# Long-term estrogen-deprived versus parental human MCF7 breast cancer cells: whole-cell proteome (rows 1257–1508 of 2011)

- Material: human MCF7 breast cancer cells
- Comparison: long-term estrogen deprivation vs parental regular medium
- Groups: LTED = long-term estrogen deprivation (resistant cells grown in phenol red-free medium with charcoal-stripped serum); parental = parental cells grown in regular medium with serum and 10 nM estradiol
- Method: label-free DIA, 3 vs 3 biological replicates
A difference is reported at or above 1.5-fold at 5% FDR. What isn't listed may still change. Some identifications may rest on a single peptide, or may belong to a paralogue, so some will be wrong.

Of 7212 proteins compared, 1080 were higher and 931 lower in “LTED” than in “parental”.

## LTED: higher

| Gene | Name | Fold change | Consistent replicates |
| --- | --- | --- | --- |
| STARD3 | StAR-related lipid transfer protein 3 | 1.8× | 3/3 |
| ZKSCAN1 | Zinc finger protein with KRAB and SCAN domains 1 | 1.8× | 3/3 |
| PRKDC | DNA-dependent protein kinase catalytic subunit | 1.8× | 3/3 |
| VPS52 | Vacuolar protein sorting-associated protein 52 homolog | 1.8× | 3/3 |
| TLE5 | TLE family member 5 | 1.8× | 3/3 |
| HSPA2 | Heat shock-related 70 kDa protein 2 | 1.8× | 3/3 |
| SLC44A1 | Choline transporter-like protein 1 | 1.8× | 3/3 |
| CARMIL1 | F-actin-uncapping protein LRRC16A | 1.8× | 3/3 |
| NECAP2 | Adaptin ear-binding coat-associated protein 2 | 1.8× | 3/3 |
| KNTC1 | Kinetochore-associated protein 1 | 1.8× | 3/3 |
| IRF5 | Interferon regulatory factor 5 | 1.8× | 3/3 |
| CT83 | Kita-kyushu lung cancer antigen 1 | 1.8× | 3/3 |
| PLPP6 | Polyisoprenoid diphosphate/phosphate phosphohydrolase PLPP6 | 1.8× | 3/3 |
| UAP1L1 | UDP-N-acetylhexosamine pyrophosphorylase-like protein 1 | 1.8× | 3/3 |
| SLC39A6 | Zinc transporter ZIP6 | 1.8× | 3/3 |
| PGD | 6-phosphogluconate dehydrogenase, decarboxylating | 1.8× | 3/3 |
| PHYH | Phytanoyl-CoA dioxygenase, peroxisomal | 1.8× | 3/3 |
| NBEAL1 | Neurobeachin-like protein 1 | 1.8× | 3/3 |
| PXMP4 | Peroxisomal membrane protein 4 | 1.8× | 3/3 |
| LLGL2 | LLGL scribble cell polarity complex component 2 | 1.8× | 3/3 |
| ADGRG4 | Adhesion G-protein coupled receptor G4 | 1.8× | 3/3 |
| NFIB | Nuclear factor 1 B-type | 1.8× | 3/3 |
| SERPINB6 | Serpin B6 | 1.8× | 3/3 |
| SLC2A8 | Solute carrier family 2, facilitated glucose transporter member 8 | 1.8× | 3/3 |
| ANXA11 | Annexin A11 | 1.8× | 3/3 |
| PHKB | Phosphorylase b kinase regulatory subunit beta | 1.8× | 3/3 |
| NDOR1 | NADPH-dependent diflavin oxidoreductase 1 | 1.8× | 3/3 |
| TBC1D1 | TBC1 domain family member 1 | 1.8× | 3/3 |
| ACVR1 | Activin receptor type-1 | 1.8× | 3/3 |
| XPC | DNA repair protein complementing XP-C cells | 1.8× | 3/3 |
| LPP | Lipoma-preferred partner | 1.8× | 3/3 |
| RP2 | Protein XRP2 | 1.8× | 3/3 |
| B3GALT6 | Beta-1,3-galactosyltransferase 6 | 1.8× | 3/3 |
| KLC4 | Kinesin light chain 4 | 1.8× | 3/3 |
| PRDX2 | Peroxiredoxin-2 | 1.8× | 3/3 |
| MYG1 | MYG1 exonuclease | 1.8× | 3/3 |
| PGM3 | Phosphoacetylglucosamine mutase | 1.8× | 3/3 |
| RPA2 | Replication protein A 32 kDa subunit | 1.8× | 3/3 |
| MKNK1 | MAP kinase-interacting serine/threonine-protein kinase 1 | 1.8× | 3/3 |
| DDAH2 | Putative hydrolase DDAH2 | 1.8× | 3/3 |
| KIF22 | Kinesin-like protein KIF22 | 1.8× | 3/3 |
| ULK3 | Serine/threonine-protein kinase ULK3 | 1.8× | 3/3 |
| KIAA0513 | Uncharacterized protein KIAA0513 | 1.8× | 3/3 |
| RIDA | 2-iminobutanoate/2-iminopropanoate deaminase | 1.8× | 3/3 |
| POGLUT1 | Protein O-glucosyltransferase 1 | 1.8× | 3/3 |
| NMD3 | 60S ribosomal export protein NMD3 | 1.8× | 3/3 |
| NT5C | 5'(3')-deoxyribonucleotidase, cytosolic type | 1.8× | 3/3 |
| FAM98C | Protein FAM98C | 1.8× | 3/3 |
| NR2C2 | Nuclear receptor subfamily 2 group C member 2 | 1.8× | 3/3 |
| LPIN3 | Phosphatidate phosphatase LPIN3 | 1.8× | 3/3 |
| DCAF5 | DDB1- and CUL4-associated factor 5 | 1.8× | 3/3 |
| VPS13C | Intermembrane lipid transfer protein VPS13C | 1.8× | 3/3 |
| MACF1 | Microtubule-actin cross-linking factor 1, isoforms 1/2/3/5 | 1.8× | 3/3 |
| BSPRY | B box and SPRY domain-containing protein | 1.8× | 3/3 |
| AKAP9 | A-kinase anchor protein 9 | 1.8× | 3/3 |
| PKM | Pyruvate kinase | 1.8× | 3/3 |
| HTATSF1 | 17S U2 SnRNP complex component HTATSF1 | 1.8× | 3/3 |
| UBE2Q2 | Ubiquitin-conjugating enzyme E2 Q2 | 1.8× | 3/3 |
| PARP1 | Poly [ADP-ribose] polymerase 1 | 1.8× | 3/3 |
| OPLAH | 5-oxoprolinase | 1.8× | 3/3 |
| HSPA1L | Heat shock 70 kDa protein 1-like | 1.8× | 3/3 |
| OXSR1 | Serine/threonine-protein kinase OSR1 | 1.8× | 3/3 |
| DOLPP1 | Dolichyldiphosphatase 1 | 1.8× | 3/3 |
| TFAP2A/TFAP2E/TFAP2B | Transcription factor AP-2-alpha | 1.8× | 3/3 |
| RAB33B | Ras-related protein Rab-33B | 1.8× | 3/3 |
| ARHGAP35 | Rho GTPase-activating protein 35 | 1.8× | 3/3 |
| C10orf67 | Uncharacterized protein C10orf67, mitochondrial | 1.8× | 3/3 |
| ARPC1A | Actin-related protein 2/3 complex subunit 1A | 1.8× | 3/3 |
| RICTOR | Rapamycin-insensitive companion of mTOR | 1.8× | 3/3 |
| RAB5B | Ras-related protein Rab-5B | 1.8× | 3/3 |
| PALM | Paralemmin-1 | 1.8× | 3/3 |
| ATP9A | Probable phospholipid-transporting ATPase IIA | 1.8× | 3/3 |
| YWHAZ | 14-3-3 protein zeta/delta | 1.8× | 3/3 |
| SPATS2L | SPATS2-like protein | 1.8× | 3/3 |
| RALGAPA1 | Ral GTPase-activating protein subunit alpha-1 | 1.8× | 3/3 |
| MYH9 | Myosin-9 | 1.8× | 3/3 |
| STMN1 | Stathmin | 1.8× | 3/3 |
| SEC61A1 | Protein transport protein Sec61 subunit alpha isoform 1 | 1.8× | 3/3 |
| DYRK1A | Dual specificity tyrosine-phosphorylation-regulated kinase 1A | 1.8× | 3/3 |
| ZDHHC4 | Palmitoyltransferase ZDHHC4 | 1.8× | 3/3 |
| PITPNB | Phosphatidylinositol transfer protein beta isoform | 1.8× | 3/3 |
| CDK2 | Cyclin-dependent kinase 2 | 1.8× | 3/3 |
| RETSAT | All-trans-retinol 13,14-reductase | 1.8× | 3/3 |
| ABCD3 | ATP-binding cassette sub-family D member 3 | 1.8× | 3/3 |
| ROCK1 | Rho-associated protein kinase 1 | 1.8× | 3/3 |
| IRF2BP2 | Interferon regulatory factor 2-binding protein 2 | 1.8× | 3/3 |
| PVR | Poliovirus receptor | 1.8× | 3/3 |
| PEX26 | Peroxisome assembly protein 26 | 1.8× | 3/3 |
| PACS2 | Phosphofurin acidic cluster sorting protein 2 | 1.8× | 3/3 |
| NVL | Nuclear valosin-containing protein-like | 1.8× | 3/3 |
| USP30 | Ubiquitin carboxyl-terminal hydrolase 30 | 1.7× | 3/3 |
| SERPINB1 | Leukocyte elastase inhibitor | 1.7× | 3/3 |
| CMTM6 | CKLF-like MARVEL transmembrane domain-containing protein 6 | 1.7× | 3/3 |
| WDR59 | GATOR2 complex protein WDR59 | 1.7× | 3/3 |
| TALDO1 | Transaldolase | 1.7× | 3/3 |
| CRELD1 | Protein disulfide isomerase CRELD1 | 1.7× | 3/3 |
| TBC1D30 | TBC1 domain family member 30 | 1.7× | 3/3 |
| WWP1 | NEDD4-like E3 ubiquitin-protein ligase WWP1 | 1.7× | 3/3 |
| CASTOR2 | Cytosolic arginine sensor for mTORC1 subunit 2 | 1.7× | 3/3 |
| CGN | Cingulin | 1.7× | 3/3 |
| MTMR12 | Myotubularin-related protein 12 | 1.7× | 3/3 |
| DGUOK | Deoxyguanosine kinase, mitochondrial | 1.7× | 3/3 |
| PPP1R37 | Protein phosphatase 1 regulatory subunit 37 | 1.7× | 3/3 |
| ARHGAP27 | Rho GTPase-activating protein 27 | 1.7× | 3/3 |
| MICOS13 | MICOS complex subunit MIC13 | 1.7× | 3/3 |
| USP11 | Ubiquitin carboxyl-terminal hydrolase | 1.7× | 3/3 |
| TTLL5 | Tubulin polyglutamylase TTLL5 | 1.7× | 3/3 |
| SSBP2 | Single-stranded DNA-binding protein 2 | 1.7× | 3/3 |
| MRFAP1L2 | MORF4 family associated protein 1 like 2 | 1.7× | 3/3 |
| GATAD1 | GATA zinc finger domain-containing protein 1 | 1.7× | 3/3 |
| PIP4K2B | Phosphatidylinositol 5-phosphate 4-kinase type-2 beta | 1.7× | 3/3 |
| RAB32 | Ras-related protein Rab-32 | 1.7× | 3/3 |
| VPS51 | Vacuolar protein sorting-associated protein 51 homolog | 1.7× | 3/3 |
| DYNLT1 | Dynein light chain Tctex-type 1 | 1.7× | 3/3 |
| IFT80 | Intraflagellar transport protein 80 homolog | 1.7× | 3/3 |
| TRADD | Tumor necrosis factor receptor type 1-associated DEATH domain protein | 1.7× | 3/3 |
| DENND2D | DENN domain-containing protein 2D | 1.7× | 3/3 |
| PRKCA | Protein kinase C alpha type | 1.7× | 3/3 |
| NEB | Nebulin | 1.7× | 3/3 |
| TMEM230 | Transmembrane protein 230 | 1.7× | 3/3 |
| MAN1A2 | Mannosyl-oligosaccharide 1,2-alpha-mannosidase IB | 1.7× | 3/3 |
| ZYG11B | Protein zyg-11 homolog B | 1.7× | 3/3 |
| SLC35E1 | Solute carrier family 35 member E1 | 1.7× | 3/3 |
| ADAM10 | Disintegrin and metalloproteinase domain-containing protein 10 | 1.7× | 3/3 |
| COX14 | Cytochrome c oxidase assembly protein COX14 | 1.7× | 3/3 |
| NUBPL | Iron-sulfur cluster transfer protein NUBPL | 1.7× | 3/3 |

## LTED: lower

| Gene name | Protein name | Fold change | Consistent replicates |
| --- | --- | --- | --- |
| NXT1 | NTF2-related export protein 1 | 1.7× | 3/3 |
| PPT2 | HCG1999928, isoform CRA_a | 1.7× | 3/3 |
| M6PR | Cation-dependent mannose-6-phosphate receptor | 1.7× | 3/3 |
| LTA4H | Leukotriene A-4 hydrolase | 1.7× | 3/3 |
| PHLDB1 | Pleckstrin homology-like domain family B member 1 | 1.7× | 3/3 |
| FRMD8 | FERM domain-containing protein 8 | 1.7× | 3/3 |
| ADCY9 | Adenylate cyclase type 9 | 1.7× | 3/3 |
| LMAN1 | Protein ERGIC-53 | 1.7× | 3/3 |
| TIMM17A | Mitochondrial import inner membrane translocase subunit Tim17-A | 1.7× | 3/3 |
| SUN2 | SUN domain-containing protein 2 | 1.7× | 3/3 |
| WDR47 | WD repeat-containing protein 47 | 1.7× | 3/3 |
| FAM117B | Protein FAM117B | 1.7× | 3/3 |
| HDAC2 | Histone deacetylase 2 | 1.7× | 3/3 |
| SEC23B | Protein transport protein Sec23B | 1.7× | 3/3 |
| CDC20 | Cell division cycle protein 20 homolog | 1.7× | 3/3 |
| CBL | E3 ubiquitin-protein ligase CBL | 1.7× | 3/3 |
| CENPF | Centromere protein F | 1.7× | 3/3 |
| CLASRP | CLK4-associating serine/arginine rich protein | 1.7× | 3/3 |
| KDM4B | Lysine-specific demethylase 4B | 1.7× | 3/3 |
| SLC7A2 | Cationic amino acid transporter 2 | 1.7× | 3/3 |
| HSDL2 | Hydroxysteroid dehydrogenase-like protein 2 | 1.7× | 3/3 |
| XPNPEP3 | Xaa-Pro aminopeptidase 3 | 1.7× | 3/3 |
| CEP41 | Centrosomal protein of 41 kDa | 1.7× | 3/3 |
| SELENOS | Selenoprotein S | 1.7× | 3/3 |
| SLC22A5 | Organic cation/carnitine transporter 2 | 1.7× | 3/3 |
| ESRRB/ESRRA | Steroid hormone receptor ERR2 | 1.7× | 3/3 |
| PPP1R15B | Protein phosphatase 1 regulatory subunit 15B | 1.7× | 3/3 |
| UTP3 | Something about silencing protein 10 | 1.7× | 3/3 |
| DGCR8 | Microprocessor complex subunit DGCR8 | 1.7× | 3/3 |
| NOA1 | Nitric oxide-associated protein 1 | 1.7× | 3/3 |
| DHX29 | ATP-dependent RNA helicase DHX29 | 1.7× | 3/3 |
| CTTN | Src substrate cortactin | 1.7× | 3/3 |
| GNL3L | Guanine nucleotide-binding protein-like 3-like protein | 1.7× | 3/3 |
| MRPL34 | Large ribosomal subunit protein bL34m | 1.7× | 3/3 |
| AKT1S1 | Proline-rich AKT1 substrate 1 | 1.7× | 3/3 |
| PALLD | Palladin | 1.7× | 3/3 |
| KARS1 | Lysine--tRNA ligase | 1.7× | 3/3 |
| WDR18 | WD repeat-containing protein 18 | 1.7× | 3/3 |
| RLIG1 | RNA ligase 1 | 1.7× | 3/3 |
| TMEM134 | Transmembrane protein 134 | 1.7× | 3/3 |
| MTA3 | Metastasis-associated protein MTA3 | 1.7× | 3/3 |
| SDHD | Succinate dehydrogenase [ubiquinone] cytochrome b small subunit, mitochondrial | 1.7× | 3/3 |
| CCND1 | G1/S-specific cyclin-D1 | 1.7× | 3/3 |
| SNX5 | Sorting nexin-5 | 1.7× | 3/3 |
| PRR11 | Proline-rich protein 11 | 1.7× | 3/3 |
| P4HA1 | Prolyl 4-hydroxylase subunit alpha-1 | 1.7× | 3/3 |
| MRPL32 | Large ribosomal subunit protein bL32m | 1.7× | 3/3 |
| TJP3 | Tight junction protein ZO-3 | 1.7× | 3/3 |
| ANKRD40 | Ankyrin repeat domain-containing protein 40 | 1.7× | 3/3 |
| POLRMT | DNA-directed RNA polymerase, mitochondrial | 1.7× | 3/3 |
| ANKFY1 | Rabankyrin-5 | 1.7× | 3/3 |
| POLR3E | DNA-directed RNA polymerase III subunit RPC5 | 1.7× | 3/3 |
| TIPIN | TIMELESS-interacting protein | 1.7× | 3/3 |
| RBM27 | RNA-binding protein 27 | 1.7× | 3/3 |
| WNK1 | Serine/threonine-protein kinase WNK1 | 1.7× | 3/3 |
| RIOX2 | Ribosomal oxygenase 2 | 1.7× | 3/3 |
| FPGS | Folylpolyglutamate synthase, mitochondrial | 1.7× | 3/3 |
| RBIS | Ribosomal biogenesis factor | 1.7× | 3/3 |
| GEN1 | Flap endonuclease GEN homolog 1 | 1.7× | 3/3 |
| RABEPK | Rab9 effector protein with kelch motifs | 1.7× | 3/3 |
| B2M | Beta-2-microglobulin | 1.7× | 3/3 |
| CDK8 | Cyclin-dependent kinase 8 | 1.7× | 3/3 |
| POLR3A | DNA-directed RNA polymerase III subunit RPC1 | 1.7× | 3/3 |
| CRACR2A | EF-hand calcium-binding domain-containing protein 4B | 1.7× | 3/3 |
| LMAN2L | VIP36-like protein | 1.7× | 3/3 |
| ECE1 | Endothelin-converting enzyme 1 | 1.7× | 3/3 |
| NSUN5 | 28S rRNA (cytosine-C(5))-methyltransferase | 1.7× | 3/3 |
| NCBP3 | Nuclear cap-binding protein subunit 3 | 1.7× | 3/3 |
| CNST | Consortin | 1.7× | 3/3 |
| RCE1 | CAAX prenyl protease 2 | 1.7× | 3/3 |
| HSPH1 | Heat shock protein 105 kDa | 1.7× | 3/3 |
| EARS2 | Nondiscriminating glutamyl-tRNA synthetase EARS2, mitochondrial | 1.7× | 3/3 |
| CTDP1 | RNA polymerase II subunit A C-terminal domain phosphatase | 1.7× | 3/3 |
| UCK2 | Uridine-cytidine kinase 2 | 1.7× | 3/3 |
| NUDT16L1 | Tudor-interacting repair regulator protein | 1.6× | 3/3 |
| NADSYN1 | Glutamine-dependent NAD(+) synthetase | 1.6× | 3/3 |
| AK6 | Adenylate kinase isoenzyme 6 | 1.6× | 3/3 |
| POMT1 | Protein O-mannosyl-transferase 1 | 1.6× | 3/3 |
| ALDOC | Fructose-bisphosphate aldolase C | 1.6× | 3/3 |
| TFAM | Transcription factor A, mitochondrial | 1.6× | 3/3 |
| EEF1D | Elongation factor 1-delta | 1.6× | 3/3 |
| INSR | Insulin receptor | 1.6× | 3/3 |
| WDR4 | tRNA (guanine-N(7)-)-methyltransferase non-catalytic subunit WDR4 | 1.6× | 3/3 |
| MRS2 | Magnesium transporter MRS2 homolog, mitochondrial | 1.6× | 3/3 |
| CCDC137 | Coiled-coil domain-containing protein 137 | 1.6× | 3/3 |
| USP5 | Ubiquitin carboxyl-terminal hydrolase 5 | 1.6× | 3/3 |
| METTL1 | tRNA (guanine-N(7)-)-methyltransferase | 1.6× | 3/3 |
| RAD23B | UV excision repair protein RAD23 homolog B | 1.6× | 3/3 |
| UBL3 | Ubiquitin-like protein 3 | 1.6× | 3/3 |
| LYPLAL1 | Lysophospholipase-like protein 1 | 1.6× | 3/3 |
| REL | Proto-oncogene c-Rel | 1.6× | 3/3 |
| MRPL11 | Large ribosomal subunit protein uL11m | 1.6× | 3/3 |
| ILRUN | Protein ILRUN | 1.6× | 3/3 |
| CALCOCO2 | Calcium-binding and coiled-coil domain-containing protein 2 | 1.6× | 3/3 |
| HEATR3 | HEAT repeat-containing protein 3 | 1.6× | 3/3 |
| MRPL53 | Large ribosomal subunit protein mL53 | 1.6× | 3/3 |
| GINS2 | DNA replication complex GINS protein PSF2 | 1.6× | 3/3 |
| PARD6B | Partitioning defective 6 homolog beta | 1.6× | 3/3 |
| ARHGEF10 | Rho guanine nucleotide exchange factor 10 | 1.6× | 3/3 |
| S100A11 | Protein S100-A11 | 1.6× | 3/3 |
| CLIP1 | CAP-Gly domain-containing linker protein 1 | 1.6× | 3/3 |
| PHB1 | Prohibitin 1 | 1.6× | 3/3 |
| SLC29A1 | Equilibrative nucleoside transporter 1 | 1.6× | 3/3 |
| CRTC2 | CREB-regulated transcription coactivator 2 | 1.6× | 3/3 |
| HEXA | Beta-hexosaminidase subunit alpha | 1.6× | 3/3 |
| MAGI3 | Membrane-associated guanylate kinase, WW and PDZ domain-containing protein 3 | 1.6× | 3/3 |
| SLIRP | SRA stem-loop-interacting RNA-binding protein, mitochondrial | 1.6× | 3/3 |
| ALDH1B1 | Aldehyde dehydrogenase X, mitochondrial | 1.6× | 3/3 |
| ADAT2 | tRNA-specific adenosine deaminase 2 | 1.6× | 3/3 |
| SULT1A1 | Sulfotransferase 1A1 | 1.6× | 3/3 |
| CEP97 | Centrosomal protein of 97 kDa | 1.6× | 3/3 |
| TRAPPC2L | Trafficking protein particle complex subunit 2-like protein | 1.6× | 3/3 |
| PNPLA6 | Patatin-like phospholipase domain-containing protein 6 | 1.6× | 3/3 |
| WAC | WW domain-containing adapter protein with coiled-coil | 1.6× | 3/3 |
| MBD3 | Methyl-CpG-binding domain protein 3 | 1.6× | 3/3 |
| MIX23 | Protein MIX23 | 1.6× | 3/3 |
| CUL1 | Cullin-1 | 1.6× | 3/3 |
| ASH1L | Histone-lysine N-methyltransferase ASH1L | 1.6× | 3/3 |
| EIF5A | Eukaryotic translation initiation factor 5A-1 | 1.6× | 3/3 |
| UCHL3 | Ubiquitin carboxyl-terminal hydrolase isozyme L3 | 1.6× | 3/3 |
| MRPS7 | Small ribosomal subunit protein uS7m | 1.6× | 3/3 |
| LRRC42 | Leucine-rich repeat-containing protein 42 | 1.6× | 3/3 |
| CEP170 | Centrosomal protein of 170 kDa | 1.6× | 3/3 |
| ERLIN1 | Erlin-1 | 1.6× | 3/3 |
| DNAAF5 | Dynein axonemal assembly factor 5 | 1.6× | 3/3 |
| SRRM2 | Serine/arginine repetitive matrix protein 2 | 1.6× | 3/3 |